Homo sapiens MCM3 (DNA replication licensing factor MCM3) (entries 1 to 297 of 1191)

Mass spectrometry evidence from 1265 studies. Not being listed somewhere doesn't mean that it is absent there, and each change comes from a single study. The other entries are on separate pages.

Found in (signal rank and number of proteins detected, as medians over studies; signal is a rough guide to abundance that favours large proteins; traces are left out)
KG-1 cells — rank 55 of 6000 (1 study)
ventricular zone — rank 38 of 2600 (1 study)
U1 cells (Homo sapiens with Human immunodeficiency virus 1) — rank 64 of 6400 (1 study)
embryoid bodies — rank 80 of 7200 (1 study)
stem cell-derived cerebral organoids — rank 75 of 5600 (1 study)
CD8+ CAR-T cells — rank 84 of 6400 (1 study)
GSC456 glioblastoma stem cells — rank 89 of 7000 (1 study)
KBM-7 cells — rank 95 of 7500 (1 study)
TEX cells — rank 96 of 6800 (1 study)
SET-2 cells — rank 94 of 5900 (1 study)
cervical squamous cell carcinoma cells — rank 98 of 6300 (1 study)
MKL-1 cells (Homo sapiens with Merkel cell polyomavirus) — rank 77 of 3900 (1 study)
WaGa cells (Homo sapiens with Merkel cell polyomavirus) — rank 81 of 4200 (1 study)
giant cell tumor of bone cells — rank 110 of 7000 (1 study)
PeTa cells — rank 82 of 3700 (1 study)
NALM-6 cells — rank 120 of 8100 (1 study)
RS4;11 cells — rank 110 of 5800 (1 study)
PLB-985 cells — rank 110 of 5900 (1 study)
MOLT-4 cells — rank 110 of 5600 (2 studies, 64 to 150)
Hep3B2.1-7 cells — rank 120 of 6600 (1 study)
HL-60 cells — rank 98 of 4600 (6 studies, 52 to 590)
OCI-AML2 cells — rank 120 of 6100 (1 study)
EOL-1 cells — rank 120 of 5900 (1 study)
HEL92.1.7 cells — rank 120 of 5800 (1 study)
OCI-Ly1 cells — rank 140 of 7900 (1 study)
ML-2 cells — rank 120 of 5800 (1 study)
KYSE-270 cells — rank 150 of 8300 (1 study)
Kasumi-1 cells — rank 120 of 5000 (2 studies, 110 to 140)
SNU-C5 cells (Homo sapiens with Escherichia coli) — rank 170 of 9100 (1 study)
TIG-3 cells — rank 150 of 6700 (1 study)
ALL-SIL cells — rank 110 of 3300 (1 study)
LM2 cells — rank 160 of 7400 (1 study)
PL-21 cells — rank 140 of 5700 (1 study)
KG-1a cells — rank 150 of 6000 (1 study)
A673 cells — rank 150 of 5900 (2 studies, 130 to 170)
iPS cells — rank 110 of 3400 (5 studies, 66 to 470)
lymphoblastoid cells — rank 120 of 3600 (2 studies, 91 to 140)
PNT1A cells — rank 140 of 5300 (1 study)
mammary epithelial and breast cancer cell lines — rank 130 of 4300 (1 study)
Ewing sarcoma xenograft tumors (Homo sapiens with Mus musculus) — rank 150 of 5600 (1 study)
KARPAS-45 cells — rank 120 of 3400 (1 study)
1321N1 cells — rank 210 of 11000 (1 study)
A549 cells (Homo sapiens with Human adenovirus C serotype 5) — rank 150 of 5600 (1 study)
SKM-1 cells — rank 160 of 6000 (1 study)
SIG-M5 cells — rank 160 of 5800 (1 study)
JeKo-1 cells — rank 150 of 5500 (1 study)
CD34+ bone marrow cells — rank 130 of 4100 (1 study)
ME-1 cells — rank 160 of 5800 (1 study)
D283 Med cells — rank 210 of 9600 (1 study)
Merkel cell carcinoma xenograft tumor (Homo sapiens with Mus musculus) — rank 220 of 11000 (1 study)
RC-K8 cells — rank 190 of 7800 (1 study)
naive pluripotent stem cells — rank 140 of 4300 (1 study)
Huh7 cells (Homo sapiens with SARS coronavirus) — rank 170 of 6500 (1 study)
SNU-C5 cells — rank 190 of 8000 (1 study)
U937 cells — rank 170 of 5800 (5 studies, 86 to 380)
Mono-Mac-6 cells — rank 170 of 6000 (1 study)
SK-N-BE(2) cells (Homo sapiens with Human alphaherpesvirus 3) — rank 160 of 5600 (1 study)
SD-1 cells — rank 170 of 5700 (1 study)
acute myeloid leukemia cells — rank 140 of 4300 (1 study)
P12-ICHIKAWA cells — rank 130 of 3300 (1 study)
UT-7 cells — rank 170 of 5900 (1 study)
cancer cell lines — rank 180 of 6900 (2 studies, 140 to 230)
Ewing sarcoma cells — rank 190 of 7300 (1 study)
MCF7 and T47D cells — rank 190 of 7400 (1 study)
OCI-AML5 cells — rank 170 of 5900 (1 study)
LS180 cells — rank 240 of 11000 (1 study)
MAST109 cells — rank 210 of 8700 (1 study)
MDA-MB-435 cells — rank 100 of 2000 (1 study)
embryonic stem cells — rank 190 of 7100 (6 studies, 53 to 460)
induced pluripotent stem cells — rank 190 of 7000 (20 studies, middle half 130 to 310)
HPB-ALL cells — rank 140 of 3200 (1 study)
PEER cells — rank 140 of 3400 (1 study)
COR-L24 cells — rank 220 of 8500 (1 study)
UM-UC-3 cells — rank 150 of 4100 (2 studies, 82 to 230)
JJN-3 cells — rank 220 of 8400 (1 study)
MM6 cells — rank 190 of 5900 (1 study)
low-grade serous ovarian cancer cells — rank 140 of 3400 (1 study)
Expi293F cells — rank 140 of 3400 (1 study)
vertebra bone marrow — rank 180 of 5400 (1 study)
A549-hACE2 cells (Homo sapiens with Severe acute respiratory syndrome coronavirus 2) — rank 200 of 6700 (1 study)
lymphoma cell lines — rank 240 of 9100 (1 study)
Huh7 cells (Homo sapiens with MERS coronavirus) — rank 220 of 6900 (1 study)
HK-2 cells (Homo sapiens with Severe acute respiratory syndrome coronavirus 2) — rank 170 of 4300 (1 study)
KMS-34 cells — rank 180 of 4700 (1 study)
OMM2.3 cells — rank 150 of 3300 (1 study)
A549-hACE2 cells — rank 220 of 6700 (1 study)
SU.86.86 cells — rank 240 of 7900 (1 study)
AC16 cells — rank 220 of 6500 (2 studies, 200 to 230)
HMC3 cells — rank 240 of 8100 (2 studies, 240 to 250)
trophectoderm-like cells — rank 260 of 8600 (1 study)
CHP-212 cells — rank 120 of 1900 (1 study)
SW1710 cells — rank 140 of 2500 (1 study)
iPSC-derived cardiac cells — rank 230 of 6800 (1 study)
451Lu cells — rank 180 of 4000 (1 study)
hESC-derived organoids — rank 240 of 7200 (1 study)
LOUCY cells — rank 170 of 3600 (1 study)
Mast97 cells — rank 270 of 8700 (1 study)
CD34+ hematopoietic stem/progenitor cells — rank 240 of 7000 (1 study)
Burkitt lymphoma tumor — rank 200 of 4900 (1 study)
H9 embryonic stem cells — rank 200 of 4600 (1 study)
SNU-423 cells — rank 240 of 6600 (1 study)
NCI-H660 cells — rank 290 of 9500 (1 study)
osteosarcoma cells — rank 260 of 7100 (1 study)
EA.hy926 cells — rank 270 of 7900 (2 studies, 260 to 280)
C-28/I2 cells — rank 190 of 3800 (1 study)
SCC13 cells — rank 200 of 4400 (1 study)
OV81.2 cells — rank 260 of 7200 (1 study)
NT2-D1 cells — rank 210 of 4800 (1 study)
NB4 cells — rank 220 of 4900 (2 studies, 88 to 350)
MEL202 R625G-DEG cells — rank 280 of 7900 (1 study)
1BR3-hTERT cells — rank 270 of 7400 (1 study)
THP-1 cells (Homo sapiens with Semliki Forest virus) — rank 230 of 4900 (1 study)
SaOS-2 cells — rank 240 of 5400 (2 studies, 160 to 320)
THP-1 cells — rank 220 of 4400 (20 studies, middle half 150 to 400)
CD4+ T cells — rank 240 of 5200 (4 studies, 220 to 1500)
MM.1S cells — rank 250 of 5600 (8 studies, middle half 110 to 490)
CHME3 cells — rank 210 of 3800 (1 study)
CCRF-CEM cells — rank 200 of 3600 (1 study)
ovarian clear cell carcinoma cells — rank 260 of 6100 (1 study)
HAP1 cells — rank 280 of 7000 (12 studies, middle half 250 to 460)
HSB-2 cells — rank 200 of 3300 (1 study)
renal proximal tubular epithelial cells (Homo sapiens with BK polyomavirus) — rank 300 of 7500 (1 study)
293T cells (Homo sapiens with Severe acute respiratory syndrome coronavirus 2) — rank 300 of 7600 (1 study)
VM-Cub-1 cells — rank 170 of 2400 (1 study)
HEL cells — rank 260 of 5500 (1 study)
MD55A3 cells — rank 300 of 7700 (1 study)
pluripotent stem cells — rank 260 of 5600 (1 study)
Jurkat cells — rank 260 of 5600 (19 studies, middle half 190 to 350)
AC16 cells (Homo sapiens with Severe acute respiratory syndrome coronavirus 2) — rank 230 of 4400 (1 study)
activated CD4+ T cells — rank 210 of 3400 (1 study)
C1R cells — rank 170 of 2200 (1 study)
ChiPS4 cells — rank 220 of 3900 (1 study)
A549 cells (Homo sapiens with Simian adenovirus Y25 with Severe acute respiratory syndrome coronavirus 2) — rank 290 of 6400 (1 study)
KCNR cells — rank 340 of 8700 (1 study)
cultured breast cell line — rank 300 of 6900 (1 study)
urothelial tumoroids — rank 220 of 3800 (1 study)
HEK293A cells — rank 240 of 4400 (1 study)
MOLT-16 cells — rank 210 of 3400 (1 study)
293T cells — rank 270 of 5400 (2 studies, 230 to 300)
NCM460 cells — rank 140 of 1300 (1 study)
RPMI-8226 cells — rank 260 of 4900 (3 studies, 130 to 500)
Ramos cells — rank 250 of 4500 (5 studies, 170 to 750)
mobilized peripheral blood CD34+ cells — rank 340 of 8300 (1 study)
Patu-T cells — rank 200 of 2800 (1 study)
RD cells (Homo sapiens with Enterovirus A71) — rank 190 of 2600 (1 study)
LP-1 cells — rank 340 of 8100 (1 study)
HFFF-TERT fibroblasts (Homo sapiens with Vaccinia virus) — rank 320 of 6900 (2 studies, 280 to 370)
NB1 cells — rank 350 of 8300 (2 studies, 180 to 520)
OPM-2 cells — rank 350 of 8100 (1 study)
HLE-B3 cells — rank 260 of 4600 (1 study)
HSMM-C3 cells — rank 250 of 4100 (1 study)
iPSC-derived podocytes — rank 230 of 3400 (1 study)
pelvis bone marrow — rank 290 of 5500 (1 study)
T-REx-293 cells — rank 330 of 7100 (2 studies, 320 to 350)
Caco-2 cells (Homo sapiens with Severe acute respiratory syndrome coronavirus 2) — rank 280 of 5100 (4 studies, 250 to 370)
SW480 and SW620 cells — rank 240 of 3700 (1 study)
QBI-293 cells — rank 340 of 7000 (1 study)
renal proximal tubular epithelial cells — rank 350 of 7500 (1 study)
AML blasts — rank 310 of 5800 (2 studies, 250 to 360)
SUP-T1 cells — rank 210 of 2700 (2 studies, 100 to 320)
TT cells — rank 370 of 8100 (1 study)
HCCLM3 cells — rank 310 of 5800 (1 study)
HFFF-TERT fibroblasts — rank 340 of 6900 (2 studies, 310 to 370)
DKFZ-BT66 cells — rank 310 of 5700 (1 study)
H441 cells — rank 360 of 7600 (3 studies, 270 to 500)
U2OS cells — rank 290 of 4800 (20 studies, middle half 190 to 490)
HCT116 cells — rank 300 of 5100 (34 studies, middle half 240 to 460)
A2780 cells — rank 330 of 6100 (4 studies, 260 to 350)
neural stem cell spheroids — rank 220 of 2600 (1 study)
RERF-LC-KJ cells — rank 240 of 3300 (1 study)
A549-ACE2 cells — rank 320 of 5700 (3 studies, 240 to 940)
neural stem cells — rank 390 of 8400 (2 studies, 190 to 600)
tumor pericytes — rank 320 of 5600 (1 study)
LS1034 cells — rank 380 of 7900 (1 study)
LNCaP-abl cells — rank 190 of 1900 (1 study)
OV231 cells — rank 370 of 7200 (1 study)
cultured cancer cells — rank 400 of 8300 (1 study)
DAOY cells — rank 330 of 5900 (2 studies, 270 to 400)
gastric cancer cell lines — rank 380 of 7500 (1 study)
peripheral blood AML blasts — rank 330 of 5500 (1 study)
peripheral blood leukemia cells — rank 330 of 5600 (3 studies, 310 to 330)
MOLM-13 cells — rank 310 of 4800 (4 studies, 160 to 820)
SH-SY5Y cells — rank 370 of 7100 (16 studies, middle half 300 to 520)
A549 cells (Homo sapiens with Influenza A virus) — rank 370 of 7100 (4 studies, 310 to 1400)
92-1 cells — rank 240 of 2900 (1 study)
KM12L4a cells — rank 340 of 5600 (1 study)
Panc 10.05 cells — rank 330 of 5500 (1 study)
hematopoietic stem cells — rank 270 of 3500 (1 study)
MDA-MB-468 cells — rank 340 of 5600 (5 studies, 230 to 700)
SK-N-BE(2) cells — rank 370 of 6600 (2 studies, 160 to 580)
OCI-AML3 cells — rank 320 of 5100 (2 studies, 170 to 480)
SK-MEL-28 cells — rank 380 of 7000 (2 studies, 220 to 540)
HEK293T cells — rank 330 of 5100 (48 studies, middle half 230 to 470)
SW48 cells — rank 270 of 3400 (1 study)
fibroblasts (Homo sapiens with Murine respirovirus) — rank 400 of 7300 (1 study)
RKO cells — rank 340 of 5200 (9 studies, middle half 270 to 360)
K562 cells — rank 360 of 5900 (24 studies, middle half 200 to 490)
Huh7 cells (Homo sapiens with Severe acute respiratory syndrome coronavirus 2) — rank 360 of 5900 (2 studies)
A549-ACE2 cells (Homo sapiens with Severe acute respiratory syndrome coronavirus 2) — rank 350 of 5700 (3 studies, 250 to 940)
bladder cancer cell lines — rank 330 of 4900 (1 study)
glioma stem cells — rank 400 of 7000 (3 studies, 200 to 490)
H4 neuroglioma cells — rank 280 of 3500 (1 study)
prostate tumor orthograft (Homo sapiens with Mus musculus) — rank 270 of 3000 (1 study)
OCI cells — rank 260 of 2900 (1 study)
iPSC-derived midbrain progenitor cells — rank 400 of 6700 (1 study)
SW1463 cells — rank 460 of 8600 (1 study)
VL-17A cells — rank 390 of 6100 (1 study)
SW620 cells — rank 350 of 5000 (6 studies, 230 to 740)
LNCaP AI cells — rank 410 of 6700 (1 study)
leukemic stem/progenitor cells — rank 440 of 7800 (1 study)
LM3 cells — rank 360 of 5300 (1 study)
LX-2 cells — rank 440 of 7300 (2 studies, 400 to 470)
T-ALL cells — rank 350 of 4800 (2 studies, 200 to 510)
A431/CCKBR cells — rank 300 of 3500 (1 study)
HEK293 cells — rank 380 of 5300 (54 studies, middle half 260 to 510)
Flp-In 293 cells — rank 460 of 7700 (1 study)
IGROV1 cells — rank 380 of 5200 (1 study)
KM12 cells — rank 390 of 5500 (2 studies)
ERα-CALUX cells — rank 360 of 4700 (1 study)
WM-266-4 cells — rank 260 of 2500 (1 study)
HUVEC-CS cells — rank 410 of 5900 (1 study)
induced regulatory T cells — rank 310 of 3500 (1 study)
GP2d cells — rank 420 of 6200 (1 study)
BT-549 cells — rank 410 of 5900 (4 studies, 350 to 930)
urothelial tumor cells — rank 320 of 3700 (1 study)
OECM-1 cells — rank 440 of 6700 (1 study)
U251 cells — rank 400 of 5400 (3 studies, 380 to 400)
MCF7 cells — rank 350 of 4200 (37 studies, middle half 230 to 600)
SW480 cells — rank 430 of 6500 (9 studies, middle half 270 to 480)
H1299 cells — rank 460 of 7300 (3 studies, 290 to 620)
LN-229 cells — rank 240 of 2000 (2 studies, 170 to 310)
Flp-In T-REx 293 cells — rank 490 of 8300 (1 study)
A549 cells (Homo sapiens with Influenza B virus) — rank 400 of 5300 (1 study)
medulloblastoma — rank 480 of 7700 (2 studies, 290 to 670)
NCI-H23 cells — rank 400 of 5400 (2 studies, 320 to 480)
LPS141 cells — rank 500 of 8200 (1 study)
SEM cells — rank 490 of 8100 (1 study)
SeAx cells — rank 320 of 3500 (1 study)
AML cells — rank 420 of 5800 (4 studies, 120 to 930)
B-ALL cells — rank 240 of 1800 (1 study)
prostate cancer cells — rank 470 of 7100 (3 studies, 230 to 760)
MIA PaCa-2 cells — rank 400 of 5100 (13 studies, middle half 310 to 430)
neural progenitor cells — rank 430 of 5700 (5 studies, 260 to 890)
iPSC-derived cardiomyocyte differentiation culture — rank 380 of 4400 (1 study)
LS174T cells — rank 390 of 4700 (2 studies, 320 to 470)
LGG275 astrocytoma cells — rank 420 of 5300 (1 study)
HMy2.C1R cells — rank 510 of 7700 (1 study)
DU145 cells — rank 460 of 6200 (2 studies, 300 to 610)
pancreatic stellate cells — rank 380 of 4200 (1 study)
dermal microvascular endothelial cells — rank 480 of 6700 (2 studies, 420 to 530)
BJ-5ta cells — rank 470 of 6400 (1 study)
Huh1 cells — rank 450 of 5900 (2 studies, 250 to 650)
DLD-1 cells — rank 360 of 3800 (9 studies, middle half 270 to 520)
UMRC-2 cells — rank 290 of 2400 (1 study)
bone marrow leukemic blasts — rank 280 of 2200 (1 study)
pelvis — rank 450 of 5400 (1 study)
NCI-H1568 cells — rank 510 of 7200 (1 study)
A549 cells — rank 480 of 6200 (30 studies, middle half 320 to 650)
22Rv1 cells — rank 440 of 5100 (9 studies, middle half 330 to 720)
HFFF2 cells (Homo sapiens with Human betaherpesvirus 5) — rank 500 of 6800 (1 study)
low-density neutrophils — rank 350 of 3200 (1 study)
imBMEP-A cells — rank 360 of 3500 (1 study)
IMR-32 cells — rank 350 of 3200 (1 study)
neuroblastoma cells — rank 320 of 2700 (2 studies, 160 to 490)
vertebra — rank 470 of 5700 (1 study)
cerebral organoids — rank 460 of 5400 (9 studies, middle half 390 to 1300)
SW1990 cells — rank 530 of 7000 (1 study)
CaOV3 cells — rank 450 of 5000 (1 study)
HT-29 cells — rank 540 of 7100 (6 studies, 270 to 790)
testis — rank 480 of 5700 (1 study)
BT-474 cells — rank 490 of 5800 (4 studies, 420 to 760)
2102Ep cells — rank 360 of 3200 (1 study)
Huh7 cells — rank 520 of 6500 (14 studies, middle half 330 to 780)
MDA-MB-231-LM2 cells — rank 480 of 5600 (1 study)
SUM159PT cells — rank 480 of 5600 (6 studies, 270 to 730)
WM239A cells — rank 550 of 7200 (1 study)
HaCaT cells (Homo sapiens with Human alphaherpesvirus 1) — rank 490 of 5800 (1 study)
fibroblasts (Homo sapiens with Human betaherpesvirus 5) — rank 540 of 6900 (1 study)
fibroblasts (Homo sapiens with human cytomegalovirus) — rank 530 of 6600 (1 study)
HFFF-TERT fibroblasts (Homo sapiens with Human betaherpesvirus 5) — rank 550 of 7000 (2 studies, 410 to 690)
BEAS-2B cells — rank 330 of 2500 (3 studies, 280 to 540)
Panc-1 cells — rank 490 of 5300 (9 studies, middle half 440 to 650)
BPH1 cells — rank 270 of 1600 (1 study)
SUIT-2.028 cells — rank 280 of 1700 (1 study)
iPSC-derived neuronal cells — rank 590 of 7600 (1 study)
colon organoids — rank 400 of 3300 (3 studies, 370 to 1100)
ABC-1 cells — rank 400 of 3300 (1 study)
A-498 cells — rank 500 of 5300 (2 studies, 480 to 530)
EGI-1 cells — rank 530 of 5800 (1 study)
high-grade glioma — rank 340 of 2300 (1 study)
NCI-H929 cells — rank 650 of 8500 (1 study)
A375 cells — rank 520 of 5500 (15 studies, middle half 370 to 750)
frontal lobe — rank 380 of 3000 (1 study)
CD4+ CAR-T cells — rank 510 of 5100 (1 study)
HepAD38 cells — rank 470 of 4400 (1 study)
SiHa cells (Homo sapiens with Human papillomavirus type 16) — rank 450 of 3900 (1 study)
DKFZ-BT40 cells — rank 540 of 5600 (1 study)